## Sugt1 (Protein SGT1 homolog) in Mus musculus (entries 1 to 218 of 436)

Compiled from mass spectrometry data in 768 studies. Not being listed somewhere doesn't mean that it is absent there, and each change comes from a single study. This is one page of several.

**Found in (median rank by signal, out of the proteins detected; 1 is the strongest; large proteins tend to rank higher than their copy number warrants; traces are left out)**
  late 1-cell embryo	rank 32 of 5200 (2 studies, 22 to 42)
  late 2-cell embryo	rank 48 of 5200 (2 studies, 37 to 59)
  germinal vesicle oocytes	rank 77 of 3800 (2 studies, 49 to 100)
  MII oocytes	rank 82 of 3800 (4 studies, 24 to 150)
  oocytes and preimplantation embryos	rank 74 of 2600 (1 study)
  1-cell embryo	rank 110 of 2000 (2 studies, 110 to 120)
  morula	rank 140 of 2400 (4 studies, 63 to 210)
  metaphase II oocytes	rank 110 of 1600 (1 study)
  blastocyst	rank 210 of 4200 (5 studies, 46 to 240)
  8-cell embryo	rank 150 of 1900 (4 studies, 75 to 210)
  full-grown oocytes	rank 200 of 3200 (2 studies, 120 to 280)
  2-cell embryo	rank 150 of 1800 (2 studies, 150 to 160)
  oocytes	rank 170 of 2000 (9 studies, middle half 130 to 360)
  4-cell embryo	rank 160 of 1700 (4 studies, 63 to 200)
  E0771 cells	rank 340 of 6000 (1 study)
  round spermatids	rank 350 of 6100 (2 studies, 330 to 370)
  pluripotent stem cells	rank 400 of 7000 (1 study)
  embryo	rank 360 of 5400 (2 studies, 82 to 640)
  lymph node T cells	rank 480 of 7000 (1 study)
  peripheral nerve	rank 330 of 2900 (1 study)
  B16-F10 cells	rank 530 of 7400 (1 study)
  ML-1 cells	rank 530 of 7000 (1 study)
  embryonic stem cells	rank 450 of 4900 (26 studies, middle half 420 to 550)
  CGR8 cells	rank 510 of 6000 (1 study)
  pancreatic cancer organoids	rank 490 of 5100 (1 study)
  γδT17 cells	rank 560 of 6100 (1 study)
  bEnd.3 cells	rank 530 of 5300 (2 studies, 470 to 590)
  posterior presomitic mesoderm	rank 620 of 7400 (1 study)
  neocortex	rank 530 of 5100 (1 study)
  muscle satellite cells	rank 390 of 2700 (1 study)
  gastruloids	rank 560 of 5000 (1 study)
  embryo head	rank 690 of 7400 (1 study)
  cytotoxic T cells	rank 660 of 6600 (5 studies, 630 to 700)
  MutuDC cells	rank 650 of 6400 (1 study)
  lung adenocarcinoma cells	rank 610 of 5500 (1 study)
  spinal cord neural stem cells	rank 600 of 5400 (1 study)
  somites	rank 720 of 7500 (1 study)
  anterior presomitic mesoderm	rank 730 of 7500 (1 study)
  Pfa1 embryonic fibroblasts	rank 380 of 1900 (1 study)
  CD8+ T cells	rank 700 of 6500 (15 studies, middle half 590 to 870)
  blood progenitor cells	rank 790 of 8300 (1 study)
  retinal progenitor cells	rank 620 of 4700 (1 study)
  head	rank 690 of 5800 (1 study)
  mast cells	rank 740 of 6600 (1 study)
  liver sinusoidal endothelial cells	rank 740 of 6500 (1 study)
  T cells	rank 650 of 5100 (4 studies, 510 to 850)
  BV-2 cells	rank 720 of 6000 (5 studies, 700 to 1400)
  TtT/GF cells	rank 410 of 2000 (1 study)
  activated B cells	rank 820 of 7800 (2 studies, 710 to 930)
  natural killer cells	rank 650 of 4600 (2 studies, 540 to 760)
  testis	rank 720 of 5500 (8 studies, middle half 650 to 950)
  RAW264.7 cells (Mus musculus with Streptococcus suis)	rank 510 of 2800 (1 study)
  mini-oocytes	rank 750 of 6000 (1 study)
  activated T cells	rank 460 of 2300 (1 study)
  cancer-associated fibroblasts	rank 720 of 5500 (1 study)
  naive CD8+ T cells	rank 670 of 4700 (2 studies, 600 to 740)
  skin fibroblasts	rank 720 of 5400 (1 study)
  tenocytes	rank 780 of 6200 (1 study)
  T-cell blasts	rank 640 of 4100 (1 study)
  spleen T cells	rank 590 of 3300 (1 study)
  MH22a cells	rank 810 of 6300 (1 study)
  C2C12 cells	rank 800 of 6100 (2 studies, 730 to 880)
  spinal cord macrophages	rank 950 of 8400 (1 study)
  embryonic cerebral cortex	rank 820 of 6200 (2 studies, 760 to 870)
  B16 cells	rank 780 of 5600 (1 study)
  MEF cells	rank 760 of 5100 (1 study)
  MPC3 cells	rank 540 of 2500 (1 study)
  Th2 cells	rank 900 of 7200 (2 studies, 540 to 1300)
  bone marrow inflammatory monocytes	rank 890 of 6700 (1 study)
  cortical astrocytes	rank 880 of 6500 (1 study)
  prefrontal cortex	rank 820 of 5600 (4 studies, 580 to 940)
  sciatic nerve	rank 810 of 5500 (6 studies, 440 to 1400)
  diaphragm	rank 860 of 6100 (1 study)
  renal proximal tubule cells	rank 500 of 2000 (1 study)
  LLC cells	rank 820 of 5500 (1 study)
  macrophages	rank 820 of 5500 (2 studies, 700 to 940)
  IMG microglial cells	rank 980 of 7700 (2 studies, 880 to 1100)
  ventral tegmental area	rank 650 of 3200 (1 study)
  cortical neurons (Mus musculus with West Nile virus)	rank 800 of 4800 (1 study)
  Ba/F3 cells	rank 820 of 4900 (3 studies, 810 to 1200)
  lung fibroblasts	rank 1000 of 7100 (1 study)
  hippocampal neurons	rank 1000 of 7300 (2 studies, 1000 to 1100)
  embryonic fibroblasts	rank 850 of 4800 (26 studies, middle half 740 to 1100)
  CD4+ T cells	rank 950 of 6100 (9 studies, middle half 880 to 1200)
  dorsal root ganglion	rank 1100 of 7900 (3 studies, 1100 to 1500)
  lung neutrophils	rank 790 of 4000 (2 studies, 720 to 870)
  Hoxb8-derived macrophages	rank 900 of 5100 (2 studies, 860 to 940)
  spermatogonia	rank 970 of 5900 (2 studies, 820 to 1100)
  N9 microglia	rank 1000 of 6300 (1 study)
  neuroblastoma tumor	rank 1200 of 8200 (2 studies, 1000 to 1300)
  rectus femoris muscle	rank 660 of 2700 (1 study)
  CLU177 cells	rank 830 of 4100 (1 study)
  CT26 cells	rank 600 of 2100 (1 study)
  bone marrow neutrophils	rank 800 of 3700 (4 studies, 610 to 1500)
  olfactory bulb	rank 800 of 3600 (3 studies, 550 to 990)
  fibroblasts	rank 1100 of 6400 (2 studies, 1000 to 1100)
  thalamus	rank 960 of 5200 (2 studies, 950 to 960)
  cardiac outflow tract	rank 1100 of 6200 (1 study)
  mammary tumor cells	rank 710 of 2800 (2 studies, 420 to 1000)
  frontal cortex	rank 1000 of 5400 (2 studies, 420 to 1600)
  lens	rank 750 of 3100 (2 studies, 660 to 840)
  NSC-34 cells	rank 1100 of 6300 (1 study)
  forearm bone	rank 1100 of 6400 (1 study)
  activated splenocytes	rank 980 of 5000 (1 study)
  AML cells	rank 1000 of 5600 (1 study)
  small cell lung cancer cells	rank 1000 of 5700 (1 study)
  neural progenitor cells	rank 670 of 2400 (3 studies, 510 to 1000)
  peritoneal macrophages	rank 1100 of 6800 (1 study)
  striatum	rank 980 of 4900 (10 studies, middle half 870 to 1200)
  midbrain	rank 1000 of 5100 (1 study)
  thymus	rank 1200 of 7800 (3 studies, 540 to 1500)
  iKras PDAC cells	rank 1000 of 5100 (1 study)
  femur	rank 1100 of 6200 (1 study)
  preosteoclasts	rank 1100 of 5600 (1 study)
  ovary	rank 1200 of 6900 (2 studies, 890 to 1500)
  AML12 cells	rank 910 of 4100 (3 studies, 890 to 1200)
  cultured microglia	rank 1200 of 7000 (1 study)
  alveolar type 2 cells	rank 880 of 3700 (1 study)
  cortical neurons	rank 1000 of 5200 (8 studies, middle half 950 to 1200)
  cortical cultures	rank 740 of 2700 (2 studies, 550 to 940)
  forebrain excitatory neurons	rank 1000 of 4700 (1 study)
  hippocampus	rank 930 of 4100 (48 studies, middle half 810 to 1200)
  preCFU-E bone marrow progenitors	rank 970 of 4400 (1 study)
  glomeruli	rank 1400 of 9700 (1 study)
  pancreatic cancer cells	rank 1200 of 7100 (1 study)
  bone marrow pro/pre-B cells	rank 960 of 4200 (1 study)
  pelvis	rank 1200 of 6100 (1 study)
  hippocampal CA pyramidal cell layer	rank 910 of 3800 (1 study)
  RAW264.7 cells	rank 1000 of 4900 (5 studies, 700 to 1700)
  spleen B cells	rank 1200 of 5900 (2 studies)
  intestinal crypts	rank 970 of 4100 (1 study)
  cortical cultures (Mus musculus with Human alphaherpesvirus 1)	rank 980 of 4100 (1 study)
  forebrain	rank 1100 of 4700 (2 studies, 1000 to 1100)
  granulosa cells	rank 880 of 3200 (1 study)
  bone marrow-derived macrophages	rank 1000 of 4300 (12 studies, middle half 940 to 1200)
  calvaria	rank 1000 of 4600 (1 study)
  lung tumor	rank 1100 of 5000 (2 studies, 980 to 1200)
  immortalized macrophages	rank 910 of 3400 (2 studies, 570 to 1200)
  visceral adipose tissue	rank 1200 of 6300 (2 studies, 650 to 1800)
  cerebral cortex	rank 1100 of 4500 (15 studies, middle half 910 to 1500)
  muscle	rank 920 of 3500 (2 studies, 860 to 980)
  NIH-3T3 cells	rank 1100 of 4600 (8 studies, middle half 1000 to 1100)
  heart left ventricle	rank 1100 of 4600 (4 studies, 770 to 1300)
  nucleus pulposus	rank 1000 of 4300 (1 study)
  neural stem cells	rank 1000 of 4000 (3 studies, 350 to 1300)
  induced regulatory T cells	rank 1000 of 3800 (1 study)
  pericytes	rank 1100 of 5000 (1 study)
  Hoxb8 progenitor cells	rank 1100 of 4800 (1 study)
  marginal zone B cells	rank 1200 of 4900 (1 study)
  splenic marginal zone B cells	rank 1200 of 4900 (1 study)
  neural retina	rank 1300 of 6200 (2 studies, 1200 to 1400)
  podocytes	rank 1200 of 5500 (2 studies, 760 to 1700)
  immortalized bone marrow-derived macrophages	rank 1100 of 4400 (5 studies, 770 to 2500)
  pre-B cells	rank 910 of 3000 (2 studies, 900 to 920)
  brain	rank 1100 of 4400 (45 studies, middle half 940 to 1300)
  Neuro-2a cells	rank 1200 of 5200 (4 studies, 850 to 2100)
  synovial fluid	rank 760 of 2000 (1 study)
  gastrocnemius muscle	rank 940 of 3100 (6 studies, 620 to 1200)
  astrocytes	rank 1400 of 6800 (2 studies, 1100 to 1700)
  mIMCD-3 cells	rank 1200 of 5100 (2 studies)
  B cells	rank 1300 of 6000 (3 studies, 1000 to 1400)
  spleen	rank 1400 of 6300 (12 studies, middle half 1100 to 1600)
  subcutaneous adipose tissue	rank 1400 of 6200 (2 studies, 750 to 2000)
  dentate gyrus	rank 1200 of 4700 (1 study)
  brain endothelial cells	rank 1200 of 4300 (5 studies, 790 to 1900)
  corpus callosum	rank 1300 of 5100 (2 studies, 1100 to 1400)
  Pfa1 cells	rank 1100 of 4100 (1 study)
  brainstem	rank 1300 of 5000 (2 studies, 1100 to 1400)
  leukemia stem cells	rank 1400 of 6100 (2 studies, 1300 to 1500)
  pancreatic islets	rank 1400 of 5700 (6 studies, 930 to 1600)
  reprogrammed hepatocytes	rank 1100 of 3800 (1 study)
  dentate gyrus granule cell layer	rank 1100 of 3700 (1 study)
  RIL-175 cells	rank 800 of 1900 (1 study)
  skeletal muscle	rank 1100 of 3600 (13 studies, middle half 960 to 1400)
  blood myeloid cells	rank 1400 of 6000 (1 study)
  calvarial osteoblasts	rank 1300 of 4800 (1 study)
  BMA3.1A7 cells	rank 1400 of 5500 (1 study)
  monocytic MDSCs	rank 800 of 1900 (1 study)
  preMegE bone marrow progenitors	rank 1200 of 4200 (1 study)
  primary neurons	rank 1800 of 9200 (1 study)
  cecum	rank 1200 of 4200 (1 study)
  kidney glomerulus	rank 1800 of 8800 (1 study)
  peritoneal exudate cells	rank 1300 of 4700 (1 study)
  fetal liver HSPCs	rank 1200 of 3800 (1 study)
  3T3-L1 adipocytes	rank 1000 of 3000 (1 study)
  spinal cord	rank 1100 of 3300 (5 studies, 700 to 1400)
  microglia	rank 1400 of 5600 (10 studies, middle half 1300 to 1500)
  cultured hippocampal neurons	rank 1300 of 4400 (1 study)
  LM3 cells	rank 1500 of 5800 (1 study)
  aortic arch	rank 800 of 1700 (1 study)
  Hepa 1-6 cells	rank 1500 of 6100 (2 studies, 1400 to 1700)
  splenic red pulp macrophages	rank 1600 of 6400 (1 study)
  cerebellum	rank 1200 of 3600 (11 studies, middle half 1000 to 1400)
  peritoneal mast cells	rank 1300 of 4700 (1 study)
  lung tumor-derived cells	rank 830 of 1800 (1 study)
  intestine	rank 1700 of 7600 (3 studies, 1500 to 2500)
  bone marrow-derived dendritic cells	rank 1100 of 2900 (2 studies, 950 to 1200)
  hematopoietic progenitor cells	rank 1600 of 6600 (1 study)
  small intestine	rank 1500 of 6000 (2 studies, 1300 to 1800)
  muscle-tendon junction	rank 1200 of 3400 (1 study)
  muscle stem cells	rank 1500 of 5900 (2 studies, 1300 to 1800)
  adipose tissue	rank 1600 of 6500 (1 study)
  thoracic aorta	rank 1800 of 7900 (1 study)
  C2C12 myoblasts	rank 830 of 1700 (1 study)
  bone marrow	rank 1300 of 4400 (4 studies, 1100 to 1600)
  sperm	rank 1300 of 4200 (3 studies, 740 to 2100)
  hypothalamus	rank 1300 of 3900 (9 studies, middle half 1100 to 1600)
  extensor digitorum longus muscle	rank 1200 of 3400 (2 studies, 1000 to 1400)
  glomerulus	rank 1300 of 4200 (5 studies, 1100 to 1700)
  large intestine	rank 1800 of 7300 (1 study)
  motor cortex	rank 940 of 2100 (1 study)
  colonic mucus	rank 800 of 1500 (1 study)
  pancreatic epithelial cells	rank 1500 of 5400 (1 study)
  quadriceps muscle	rank 1200 of 3100 (3 studies, 1000 to 2100)
  cortex	rank 1300 of 4200 (3 studies, 990 to 1500)
  hematopoietic stem cells	rank 1500 of 5100 (2 studies, 850 to 2100)
  cardiac endothelial cells	rank 960 of 2100 (1 study)
  colon epithelial cells	rank 1400 of 4700 (5 studies, 800 to 1900)